# Golga2 Golgin subfamily A member 2, Rattus norvegicus

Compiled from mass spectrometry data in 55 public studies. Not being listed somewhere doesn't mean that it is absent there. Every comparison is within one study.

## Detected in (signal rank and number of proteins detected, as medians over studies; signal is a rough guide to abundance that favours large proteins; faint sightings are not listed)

spermatocytes | #880 of 4300 (1 study)
prostate | #940 of 3900 (1 study)
cardiac fibroblasts | #820 of 2800 (1 study)
spermatids | #1000 of 4200 (1 study)
INS-1E cells | #1300 of 6300 (2 studies, 1200 to 1300)
INS-1 cells | #1200 of 5000 (1 study)
Sertoli cells | #1200 of 4400 (1 study)
INS-1 832/13 cells | #1100 of 3200 (1 study)
cardiomyocytes | #1100 of 3500 (4 studies, 920 to 1500)
neurointermediate lobe of pituitary | #1600 of 7400 (2 studies, 1300 to 1900)
astrocytes | #1200 of 3700 (1 study)
heart | #1500 of 4600 (5 studies, 1000 to 3000)
cortical neurons | #1500 of 4700 (1 study)
atrial cardiomyocytes | #1500 of 4400 (1 study)
R28 cells | #1500 of 4200 (1 study)
primitive heart tube | #2000 of 7100 (1 study)
lateral septum | #1500 of 3800 (1 study)
kidney | #2200 of 7300 (3 studies, 1900 to 3000)
oligodendrocyte precursor cells | #1600 of 3400 (1 study)
RCS cells | #1600 of 3400 (1 study)
left atrium | #2100 of 5600 (1 study)
bone marrow mesenchymal stromal cells | #2400 of 7300 (1 study)
cultured neuronal cells | #2200 of 6300 (1 study)
submandibular gland | #1900 of 4700 (1 study)
heart primordium | #2400 of 7200 (1 study)
NR8383 cells | #2300 of 6000 (1 study)
right atrium | #2200 of 5700 (1 study)
spinal cord | #2400 of 6200 (3 studies, 1200 to 3300)
PC12 cells | #1900 of 3600 (1 study)
lung | #2700 of 7600 (2 studies, 2700 to 2800)
testis | #2100 of 4200 (2 studies, 1900 to 2400)
right ventricle | #2400 of 5300 (1 study)
left ventricle | #2400 of 5400 (1 study)
thymus | #2100 of 3800 (1 study)
hippocampus | #3100 of 8000 (3 studies, 2400 to 4600)
kidney tubules | #2800 of 5900 (1 study)
liver | #2200 of 3600 (6 studies, 680 to 2700)
glomerulus | #3000 of 6200 (1 study)
heart left ventricle | #2600 of 3900 (1 study)
medial prefrontal cortex | #3100 of 4500 (1 study)
cerebellum molecular layer | #3400 of 5100 (1 study)
brain | #3700 of 5700 (2 studies, 2100 to 5300)
frontal cortex | #4100 of 6700 (1 study)

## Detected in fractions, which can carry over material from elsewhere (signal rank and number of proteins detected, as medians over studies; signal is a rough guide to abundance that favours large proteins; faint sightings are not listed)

INS-1E cells, membranes | #520 of 9300 (1 study)
right ventricle, mitochondria | #580 of 2500 (1 study)
liver, microsomes | #960 of 5400 (1 study)
INS-1E cells, nucleus | #1700 of 9300 (1 study)

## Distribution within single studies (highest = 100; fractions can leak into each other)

skeletal muscle 100, testis 75, lung 58, kidney 49
fractions of INS-1E cells: membranes 100, whole 37, nucleus 29

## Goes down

spinal cord of adult Sprague-Dawley rats | cryoapplication spinal cord injury site vs intact (15 h) | 1.6-fold (n=2)

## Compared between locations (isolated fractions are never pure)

Rattus norvegicus | cardiac fibroblasts vs cardiomyocytes | 1.7-fold higher (n=3)
Rattus norvegicus INS-1E cells | membrane fraction vs total lysate | 2.2-fold higher (n=3)
Rattus norvegicus | leg muscle vs kidney | 2.2-fold higher (n=4)
Rattus norvegicus | testis vs kidney | 1.6-fold higher (n=4)

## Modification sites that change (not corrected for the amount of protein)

S120 and/or S123 phosphorylation (Q62839): differentiated rat L6 myotubes | DNP vs untreated | 3.9-fold higher (n=4)
S120 and/or S123 phosphorylation (Q62839): differentiated rat L6 myotubes | aripiprazole vs untreated | quantified only in aripiprazole (n=4)